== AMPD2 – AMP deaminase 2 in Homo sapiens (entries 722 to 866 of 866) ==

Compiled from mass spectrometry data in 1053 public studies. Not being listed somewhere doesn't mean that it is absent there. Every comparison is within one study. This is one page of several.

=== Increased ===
• human LNCaP prostate cancer cells vs human RWPE-1 benign prostate epithelial cells; LNCaP prostate cancer cells vs benign RWPE-1 cells, both in MEM: 2x (n=3)
• human LUHMES cells differentiated towards neurons in culture; day 15 of differentiation vs day 0, wild type: 2.4x (n=3)
• monocyte-derived myeloid cells from healthy human blood donors vs monocytes from healthy human blood donors; M2 macrophages vs monocytes: 2.2x (n=3)
• human MCF10A cells; TGF-β1 (10 days) vs untreated: 1.5x (n=2)
• human MDA-MB-231 breast cancer cells; palbociclib (7 days) vs DMSO, in serum-containing medium: 1.7x (n=2)
• human MDA-MB-231 breast cancer cells; palbociclib (7 days) vs DMSO, serum-free medium for the last 24 h: 1.8x (n=3)
• serum-free culture medium of human MDA-MB-231 breast cancer cells; palbociclib (7 days) vs DMSO: 1.5x (n=3)
• human MDA-MB-231 breast cancer cells vs human MCF-10A breast epithelial cells; MDA-MB-231 triple-negative breast cancer cells vs non-tumorigenic MCF-10A cells: 3x (n=9)
• monocyte-derived myeloid cells from healthy human blood donors; CAF-induced MDSC vs immature dendritic cells: 1.6x (n=3)
• human NCI-H1975 lung carcinoma cells; TGF-beta (24 h) vs unstimulated: quantified only in H1975 TGF-beta (n=3)
• pancreatic cells differentiated in vitro from human embryonic stem cell line HUES8; day 59 duct-like organoids vs day 13 pancreatic progenitors: 1.3x (n=3)
• human PC3 prostate cancer cells vs human RWPE-1 benign prostate epithelial cells; PC3 prostate cancer cells vs benign RWPE-1 cells, both in MEM: 1.7x (n=3)
• human RC-K8 lymphoma cell clones; ZNF217 knockout vs wild type: 1.5x (n=4)
• proteinase K-resistant amyloid-enriched pellet from human RT4 bladder cancer cells; formic acid vs water resuspension of the pellet: 4.6x (n=3)
• human SH-SY5Y neuroblastoma cells; differentiation for 10 days vs undifferentiated, wild type: 1.6x (n=3)
• full-thickness skin biopsies from leg wounds of healthy older adults; 2 days after wounding vs 1 day after wounding: 1.4x (n=14)
• full-thickness skin biopsies from leg wounds of healthy older adults; 7 days after wounding vs 1 day after wounding: 1.4x (n=14)
• human pluripotent stem cells differentiating into cerebral organoids; 8 days vs 0 min of differentiation: 1.3x (n=4)
• human SW1222 colorectal cancer cells; acidic pH 6.4 vs pH 7.4, both in hypoxia: 1.6x (n=3)
• PMA-differentiated human THP-1 macrophages vs human THP-1 cells; PMA-differentiated M0 macrophages vs undifferentiated THP-1 monocytes: 1.6x (n=3)

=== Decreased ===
• human A375 melanoma cells; CR-1-31-B (10 nM, 36 h) vs DMSO: 1.7x (n=4)
• human bone marrow-derived mesenchymal stromal cells expanded in culture; adipogenic differentiation (14 days) vs undifferentiated: 1.8x (n=5)
• primary normal human bronchial epithelial cells (NHBE) grown in culture; DZNep vs vehicle, mock-infected: 1.5x (n=6)
• brain microvessels isolated from post-mortem human cortex; development group (neonates and infants) vs children and adults: 2.8x (n=10)
• human CRL-1620 brain cancer cells; Plasmax vs DMEM culture medium: quantified only in DMEM (n=3)
• human neocortex-derived neuroepithelial stem cell cultures; 30 days of differentiation vs undifferentiated stem cells: 2.8x (n=3)
• human neocortex-derived neuroepithelial stem cell cultures; 60 days of differentiation vs undifferentiated stem cells: 3.9x (n=3)
• human neocortex-derived neuroepithelial stem cell cultures; 90 days of differentiation vs undifferentiated stem cells: 1.7x (n=3)
• human neocortex-derived neuroepithelial stem cell cultures; 120 days of differentiation vs undifferentiated stem cells: 2x (n=2)
• adipocytes differentiated in culture from stromal vascular fraction cells of human subcutaneous adipose tissue; rosiglitazone vs solvent control: 1.5x (n=7)
• human HEK293T cells; MG132 vs DMSO in cysteine-free medium: 1.5x (n=4)
• 3D spheroids of primary human hepatocytes; serum-free substitute vs fetal bovine serum at seeding, 1 week culture: 2.2x (n=4)
• human HL-60 acute myeloid leukemia cells; venetoclax-azacitidine resistant subline vs parental: 2.6x (n=4)
• human HMC3 microglial cells; narciclasine (24 h) vs DMSO: 1.6x (n=3)
• secreted proteins in serum-free conditioned medium of human HS-5 bone marrow stromal cells; LYN knockout vs wild type: quantified only in LYN WT (n=3)
• human imBMEP-A immortalized bone marrow erythroid progenitor cells; day 7 vs day 0 of differentiation: 1.6x (n=8)
• H9 human embryonic stem cells differentiating into induced neurons by NGN2 induction; day 1 vs day 0 of neuronal differentiation: 1.3x (n=2)
• H9 human embryonic stem cells differentiating into induced neurons by NGN2 induction; day 2 vs day 0 of neuronal differentiation: 1.7x (n=2)
• H9 human embryonic stem cells differentiating into induced neurons by NGN2 induction; day 4 vs day 0 of neuronal differentiation: 1.7x (n=2)
• H9 human embryonic stem cells differentiating into induced neurons by NGN2 induction; day 6 vs day 0 of neuronal differentiation: 1.6x (n=2)
• human induced pluripotent stem cells 201B7 vs human dermal fibroblasts HDF1388 in culture; iPSC 201B7 vs parental dermal fibroblasts: 3.3x (n=3)
• human NGN3-inducible iPSC-derived neurons (NGN3m line) differentiated in culture; day 3 vs day 0 of doxycycline-induced NGN3 differentiation: 1.7x (n=3)
• human Ff-I01 iPSCs differentiated into hepatocyte-like cells in 2D culture; day 4 of differentiation vs day 0 iPSCs: 1.6x (n=2)
• human Ff-I01 iPSCs differentiated into hepatocyte-like cells in 2D culture; day 7 of differentiation vs day 0 iPSCs: 2.4x (n=3)
• human Ff-I01 iPSCs differentiated into hepatocyte-like cells in 2D culture; day 9 of differentiation vs day 0 iPSCs: 1.9x (n=3)
• human Ff-I01 iPSCs differentiated into hepatocyte-like cells in 2D culture; day 11 of differentiation vs day 0 iPSCs: 1.6x (n=3); this study has 2 more such comparisons
• immune cell-depleted cell pellets (tumor, hepatocyte and stromal cells) from liver tissue of patients with hepatocellular carcinoma; hepatocellular carcinoma tumor vs adjacent non-tumorous liver: 1.5x (n=29)
• human MCF7 breast cancer cells; long-term estrogen-deprived (LTED) vs parental, both serum-starved and unstimulated: 1.8x (n=3)
• human MCF7 breast cancer cells; long-term estrogen-deprived (LTED) cells in their own estrogen-free medium vs parental cells in normal medium: 2.1x (n=3)
• human MCF7 breast cancer cells; long-term estrogen deprivation vs parental regular medium: 1.8x (n=3)
• human PaTu-8902 pancreatic cancer cells; 500 nM brequinar (7 days) vs DMSO: 2.8x (n=3)
• human PaTu-8902 pancreatic cancer cells; 5 uM brequinar (7 days) vs DMSO: 3x (n=3)
• human SH-SY5Y neuroblastoma cells; differentiated vs undifferentiated, wild type: 1.8x (n=3)
• PMA-differentiated human THP-1 macrophages; MVA infection with cytosine arabinoside (12 h) vs mock-infected (12 h): 1.3x (n=2)
• human UM-Chor1 chordoma cells expressing Cas9; TBXT-inhibiting DARPin D4 vs control DARPin E3_5, both with non-targeting sgRNA: 1.6x (n=3)
• human UM-Chor1 chordoma cells expressing Cas9; TBXT-inhibiting DARPin D4 vs control DARPin E3_5, both with IGFBP3 knockout: 1.5x (n=3)

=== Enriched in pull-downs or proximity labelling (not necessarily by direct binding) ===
• biotinylated RNA pull-downs from human aortic smooth muscle cell lysate; NUDT6 lncRNA pull-down vs control RNA pull-down: 3.3x (n=6)
• anti-EZH1 pull-downs from human fibroblasts vs anti-IgG pull-downs from human fibroblasts; EZH1 pull-down vs IgG control, quiescent cells: quantified only in Quiescent EZH1 (n=3)
• biotinylated DNA pull-downs from nuclear extracts of human glioblastoma stem cells; IQGAP3 promoter region 1 DNA pull-down vs control pull-down: quantified only in promoter region 1 (n=2)
• streptavidin pull-downs of biotinylated proteins from human HEK293 Flp-In T-REx cells expressing FLAG-TurboID constructs; RNPS1 C-terminal deletion-TurboID vs NLS-TurboID control: quantified only in RNPS1 DelC (n=4)
• streptavidin pull-downs of biotinylated proteins from human Flp-In T-REx HEK293 cells; TurboID-SCAPER pull-down vs untagged cells, both with combretastatin A4: quantified only in SCAPER CA4 (n=2)
• APEX2 proximity-labelling streptavidin pull-downs from human HEK293 Flp-In T-REx cells; APEX2-ULK1 vs APEX2 alone, both with non-targeting siRNA: 3.5x (n=3)
• anti-FLAG pull-downs from human HEK293T cells co-expressing FICD and PLD3; FICD-FLAG pull-down vs untagged FICD control: 2.4x (n=3)
• lysates of interferon-treated, differentiated HBV-replicating HepG2H1.3 cells, pulled down with streptavidin beads; single-stranded DNA oligomer 034 pull-down vs beads only: 2.3x (n=4)
• pull-downs from a mixed lysate of human Jurkat, MCF-7, MV4-11 and SK-N-BE2 cells; DDR1 pY484 phosphopeptide pull-down vs blocked beads: 4.6x (n=14, technical repeats)
• pull-downs from membrane fraction of human monocytes; anti-AMPD2 pull-down vs IgG control, membrane fraction: quantified only in Membrane AMPD2 IP (n=3)
• pull-downs from human monocytes; anti-AMPD2 pull-down vs IgG control: quantified only in AMPD2 IP (n=3)
• streptavidin pull-downs of biotinylated proteins from human MRC-5/hTERT lung fibroblasts expressing TurboID fusions; STAT1-TurboID vs TurboID-GFP, both with IFN-α2 for 120 min: 2.7x (n=3)
• streptavidin pull-downs from human NB4 promyelocytic leukemia cells differentiated with ATRA for 7 days; BirA-KINDLIN3 vs wild type, both with biotin: 3.9x (n=3)
• APEX2 proximity-labelling streptavidin pull-downs from human U2OS Flp-In T-REx cells expressing mitochondria-anchored FRB-FIS1; APEX2-ULK1 wild type vs APEX2 alone, both tethered to mitochondria: 3.5x (n=3)

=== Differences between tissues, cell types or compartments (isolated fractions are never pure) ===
• Homo sapiens; primary adipocytes vs stromal vascular fraction: 1.8x lower (n=7)
• Homo sapiens CD4+ T cells; nucleus vs cytosol, resting cells: 2.7x lower (n=3)
• Homo sapiens CD4+ T cells; membrane/organelle fraction vs cytosol, resting cells: 2.3x lower (n=3)
• Homo sapiens; cultured fibroblasts vs cultured keratinocytes: 5.2x higher (n=5)
• conditioned medium of human DiFi colorectal cancer cells; exomeres vs extracellular vesicle pellet, 3D culture: 4.5x higher (n=3)
• Homo sapiens; embryonic stem cells vs foreskin fibroblasts: quantified only in Fibroblasts (n=3)
• laser-microdissected epithelial cells from human fallopian tube lesions and high-grade serous carcinoma; FOXJ1-positive vs FOXJ1-negative epithelium: 2.2x lower (n=25)
• Homo sapiens; fibroblasts vs iPSCs: 1.7x higher (n=3)
• Homo sapiens; foreskin fibroblasts vs H9 embryonic stem cells: 1.6x higher (n=3)
• Homo sapiens; foreskin fibroblasts vs HS980 embryonic stem cells: 1.5x higher (n=3)
• Homo sapiens HEK293F cells; nuclear fraction vs cytoplasmic fraction: quantified only in cytoplasm input (n=4)
• human HEK293T cells expressing cleavable epitope-tagged REEP5; microsomes vs cell lysate: 1.6x lower (n=3)
• human HEK293T cells expressing cleavable epitope-tagged SEC61b; microsomes vs cell lysate: 1.5x lower (n=3)
• Homo sapiens; hepatic stellate cells vs hepatocytes: 3.4x higher (n=3)
• Homo sapiens; HLE cells vs PH5CH hepatocytes: 2.2x higher (n=3)
• Homo sapiens; HT-29 cells vs iPSCs: 1.4x lower (n=3)
• Homo sapiens iPSC-derived cortical neurons; neurites vs somata, wild-type ZNF804A: 1.6x higher (n=5)
• Homo sapiens; KURAMOCHI vs NIHOVCAR3 cells: 4.2x higher (n=6)
• Homo sapiens; KURAMOCHI vs CAOV3 cells: 3.7x higher (n=6)
• human neural stem cells; nucleus vs whole cell input: 2.8x lower (n=4)
• human neural stem cells; nucleus vs cytosol: 3.5x lower (n=4)
• Homo sapiens; islets vs exocrine tissue, non-pregnant: 4.4x higher (n=6)
• Homo sapiens; stroma vs tumor epithelium: 2.3x higher (n=15)
• Homo sapiens; PC3 vs 22RV1 cells, both vehicle controls in full medium: 5.4x higher (n=2)
• Homo sapiens; RKO cells vs iPSCs: 1.7x higher (n=3)
• Homo sapiens; whole adipose tissue vs stromal vascular fraction: 1.5x lower (n=7)

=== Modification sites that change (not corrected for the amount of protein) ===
• S114 phosphorylation (Q01433): human BL-2 Burkitt lymphoma cells; 30 min anti-IgM stimulation vs unstimulated, both with DMSO solvent: 1.6x lower (n=2)
• S114 phosphorylation (Q01433): human BT-474 cells; 10% serum (10 min) vs untreated: 2.5x lower (n=4)
• S114 phosphorylation (Q01433): human DLD-1 cells; 10% serum (10 min) vs untreated: 1.6x lower (n=4)
• S114 phosphorylation (Q01433): human Jurkat T cells; activation for 6 h vs unstimulated: 1.6x lower (n=3)
• S114 phosphorylation (Q01433): human MCF7 breast cancer cells; long-term estrogen-deprived (LTED) vs parental, both serum-starved and unstimulated: 3.3x lower (n=3)
• S114 phosphorylation (Q01433): human pancreatic islets from an organ donor; GLP-1 (100 nM) vs buffer with 10 mM glucose: 9.2x lower (n=4)
• S114 phosphorylation (Q01433): differentiated human SGBS adipocytes at day 12; 2 µM rosiglitazone vs solvent control: 6.9x higher (n=4)
• S114 phosphorylation (Q01433): human skin-derived mast cells cultured from skin; SCF (30 min) vs untreated: 1.6x lower (n=3)
• S114 phosphorylation (Q01433): human skin-derived mast cells cultured from foreskin tissue; SCF (30 min) vs untreated: 1.6x lower (n=3)
• S136 phosphorylation (Q01433): human NCI-H358 lung cancer cells; MRTX1257 (24 h) vs DMSO: 1.5x higher (n=4)
• S136 phosphorylation (Q01433): human Jurkat T cells; activation for 6 h vs unstimulated: 1.6x lower (n=3)
• S136 phosphorylation (Q01433): human Jurkat T cells; activation for 18 h vs unstimulated: 2.4x lower (n=3)
• S136 phosphorylation (Q01433): human MCF7 breast cancer cells; tamoxifen-resistant (TAMR) vs parental, both serum-starved and unstimulated: 11x higher (n=3)
• S136 phosphorylation (Q01433): human MIA PaCa-2 pancreatic cancer cells; MRTX1257 (24 h) vs DMSO: 2.7x higher (n=4)
• S136 phosphorylation (Q01433): human OE19 oesophageal adenocarcinoma cells; lapatinib (24 h) vs DMSO: 2.5x higher (n=3)
• S136 phosphorylation (Q01433): human OVCAR5 ovarian cancer cells; cisplatin for 24 h vs untreated, V5-CT45 cells: 1.8x lower (n=4)
• S136 phosphorylation (Q01433): human U2OS osteosarcoma cells; ionizing irradiation vs untreated, RNA-Bee lysis: 1.5x lower (n=3)
• S154 phosphorylation (Q01433): human retinal pigment epithelial cells; okadaic acid vs untreated: 2x higher (n=3)
• S22 phosphorylation (Q01433): human DLD-1 cells; 10% serum (10 min) vs untreated: 1.6x lower (n=4)
• S22 phosphorylation (Q01433): human MIA PaCa-2 pancreatic cancer cells; MRTX1257 (24 h) vs DMSO: 1.9x higher (n=4)
• S22 phosphorylation (Q01433): human RPE1 epithelial cells; DYRK1B-SFB overexpression (doxycycline, 36 h) vs DYRK1B control line: 1.3x higher (n=2)
• S22 phosphorylation (Q01433): human RPE-1 retinal pigment epithelial cells; DYRK1A(WT)-SFB overexpression vs parental: 1.4x higher (n=4)
• S22 phosphorylation (Q01433): differentiated human SGBS adipocytes at day 12; 2 µM rosiglitazone vs solvent control: 2.2x lower (n=4)
• S22 phosphorylation (Q01433): differentiated human SGBS adipocytes at day 12 vs human SGBS preadipocytes; differentiated adipocytes (solvent) vs preadipocytes: quantified only in solvent (n=4)
• S43 phosphorylation (Q01433): human cardiac myocytes (HCM) in culture; 10% serum (10 min) vs untreated: 4.4x higher (n=4)
• S43 phosphorylation (Q01433): human ML-1 cells; 10% serum (10 min) vs untreated: 11x higher (n=4)
• S46 phosphorylation (Q01433): human A549 cells; HBSS starvation (1 h) vs fed DMEM: 4.4x higher (n=6)
• S46 phosphorylation (Q01433): human ACHN kidney cancer cells with RICTOR shRNA vs human ACHN kidney cancer cells with scrambled shRNA; RICTOR shRNA vs scrambled shRNA, both not irradiated: 2.6x higher (n=4)
• S46 phosphorylation (Q01433): human BL-2 Burkitt lymphoma cells; 30 min anti-IgM stimulation vs unstimulated, both with DMSO solvent: 1.8x lower (n=2)
• S46 phosphorylation (Q01433): human BT-474 cells; 10% serum (10 min) vs untreated: 11x lower (n=4)
• S46 phosphorylation (Q01433): human cardiac myocytes (HCM) in culture; 10% serum (10 min) vs untreated: 1.9x lower (n=4)
• S46 phosphorylation (Q01433): human DLD-1 cells; 10% serum (10 min) vs untreated: 1.6x lower (n=4)
• S46 phosphorylation (Q01433): human HMEC-1 microvascular endothelial cells; calcium ionophore-derived EVs (30 min) vs PBS: 1.7x lower (n=3)
• S46 phosphorylation (Q01433): human ML-1 cells; 10% serum (10 min) vs untreated: 1.6x lower (n=4)
• S46 phosphorylation (Q01433): human OVCAR5 ovarian cancer cells; cisplatin for 24 h vs untreated, V5-CT45 cells: 2.2x lower (n=4)
• S46 phosphorylation (Q01433): human PANC-1 pancreatic carcinoma cells; vvDD-IL2 vaccinia virus infection vs mock: 1.7x lower (n=4)
• S46 phosphorylation (Q01433): human retinal pigment epithelial cells; okadaic acid vs untreated: 1.5x higher (n=3)
• S46 phosphorylation (Q01433): human skin-derived mast cells cultured from skin; SCF (30 min) vs untreated: 1.6x higher (n=3)
• S46 phosphorylation (Q01433): human skin-derived mast cells cultured from foreskin tissue; SCF (30 min) vs untreated: 1.6x higher (n=3)
• S64 phosphorylation (Q01433): human BL-2 Burkitt lymphoma cells; 30 min anti-IgM stimulation vs unstimulated, both with DMSO solvent: 1.4x lower (n=2)
• S64 phosphorylation (Q01433): human PANC-1 pancreatic carcinoma cells; vvDD-IL2 vaccinia virus infection vs mock: 2.1x lower (n=4)
• S80 phosphorylation (Q01433): human retinal pigment epithelial cells; okadaic acid vs untreated: 2.3x higher (n=3)
• S80 phosphorylation (Q01433): human RPE1 epithelial cells; DYRK1B-SFB overexpression (doxycycline, 36 h) vs DYRK1B control line: 2.2x higher (n=2)
• S88 phosphorylation (Q01433): human retinal pigment epithelial cells; okadaic acid vs untreated: 1.7x higher (n=3)
• T134 phosphorylation (Q01433): human ACHN kidney cancer cells with RICTOR shRNA vs human ACHN kidney cancer cells with scrambled shRNA; RICTOR shRNA vs scrambled shRNA, both after ionizing irradiation: 48x lower (n=4)
• T228 phosphorylation (Q01433): differentiated human SGBS adipocytes at day 12; 2 µM rosiglitazone vs solvent control: quantified only in solvent (n=4)
• T228 phosphorylation (Q01433): differentiated human SGBS adipocytes at day 12 vs human SGBS preadipocytes; differentiated adipocytes (solvent) vs preadipocytes: 3.9x lower (n=4)
• T63 phosphorylation (Q01433): human BL-2 Burkitt lymphoma cells; 30 min anti-IgM stimulation vs unstimulated, both with DMSO solvent: 1.4x lower (n=2)
• T63 phosphorylation (Q01433): human ML-1 cells; 10% serum (10 min) vs untreated: 21x lower (n=4)